## Thioredoxin (TXN), Bos taurus

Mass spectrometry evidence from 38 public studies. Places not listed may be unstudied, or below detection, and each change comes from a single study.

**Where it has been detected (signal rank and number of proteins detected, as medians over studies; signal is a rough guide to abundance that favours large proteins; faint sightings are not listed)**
rumen wall [rank 32 of 560 (1 study)]
myoblasts [rank 100 of 4800 (1 study)]
cumulus cells [rank 80 of 2100 (1 study)]
corpus luteum [rank 98 of 1700 (1 study)]
liver [rank 70 of 720 (1 study)]
submandibular gland [rank 200 of 3100 (1 study)]
vitreous humor [rank 150 of 1200 (1 study)]
testis [rank 300 of 4400 (1 study)]
foodcrust [rank 78 of 230 (1 study)]
granulosa cells [rank 340 of 4100 (1 study)]
milk somatic cells [rank 220 of 1500 (1 study)]
longissimus thoracis muscle [rank 140 of 600 (1 study)]
skeletal muscle [rank 150 of 590 (2 studies, 140 to 150)]
anterior pituitary [rank 380 of 3800 (1 study)]
endometrial epithelial cells [rank 290 of 1700 (1 study)]
blood serum [rank 160 of 400 (1 study)]
MDBK cells (Bos taurus with Caprine alphaherpesvirus 1) [rank 550 of 3100 (1 study)]
MDBK cells [rank 580 of 3100 (1 study)]
kidney [rank 850 of 5200 (1 study)]
cerebral cortex [rank 420 of 1200 (1 study)]
oocytes [rank 290 of 560 (1 study)]
milk (Bos mutus with Bos taurus) [rank 270 of 410 (1 study)]
milk [rank 270 of 410 (2 studies, 270 to 280)]
rumen epithelium [rank 800 of 3000 (1 study)]
blastocyst [rank 700 of 2200 (2 studies, 210 to 1200)]
embryo [rank 1000 of 1700 (1 study)]
arcuate nucleus [rank 1900 of 4300 (1 study)]
sperm [rank 1700 of 2500 (1 study)]

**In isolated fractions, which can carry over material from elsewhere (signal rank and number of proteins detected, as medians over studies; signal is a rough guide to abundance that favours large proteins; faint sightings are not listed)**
uterine fluid, extracellular vesicles [rank 120 of 1600 (2 studies, 110 to 130)]
heart, mitochondria [rank 220 of 3500 (1 study)]
milk, extracellular vesicles [rank 100 of 500 (1 study)]
oviduct, decellularized extracellular matrix [rank 250 of 2500 (1 study)]
lens cortex, soluble fraction [rank 140 of 710 (1 study)]
ovarian cortex, decellularized extracellular matrix [rank 270 of 1900 (1 study)]
fetal bovine serum, small extracellular vesicles [rank 180 of 800 (1 study)]
ovarian medulla, decellularized extracellular matrix [rank 300 of 2200 (1 study)]
BL20 cells, extracellular vesicles (Bos taurus with Theileria annulata) [rank 230 of 810 (1 study)]
seminal plasma, extracellular vesicles [rank 420 of 1800 (1 study)]
rod outer segments, membranes [rank 740 of 2900 (1 study)]

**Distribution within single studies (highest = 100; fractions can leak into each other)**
ovarian cortex decellularized extracellular matrix 100, ovarian medulla decellularized extracellular matrix 83, oviduct decellularized extracellular matrix 69, endometrium decellularized extracellular matrix 35

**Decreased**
small extracellular vesicles isolated by ultracentrifugation from foetal bovine serum; heat inactivation after EV depletion vs no heat inactivation: 2.2× (n=3)
small extracellular vesicles isolated by ultracentrifugation from foetal bovine serum; heat inactivation after EV depletion vs heat inactivation before EV depletion: 2.7× (n=3)

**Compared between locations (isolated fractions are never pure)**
Bos taurus decellularized extracellular matrix; endometrium vs oviduct: 1.9× lower (n=10)